**Sus scrofa FGF2, Fibroblast growth factor**

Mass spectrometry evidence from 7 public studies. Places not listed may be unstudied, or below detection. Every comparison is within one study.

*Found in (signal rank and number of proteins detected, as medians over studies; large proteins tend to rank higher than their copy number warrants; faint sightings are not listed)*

- lung: rank 950 of 2800 (2 studies, 390 to 1500)
- lung: rank 2800 of 6100 (1 study)
- anterior pituitary cells: rank 3900 of 6400 (1 study)
- pancreas: rank 3900 of 6500 (2 studies, 3600 to 4200)
- pituitary gland: rank 4100 of 6400 (1 study)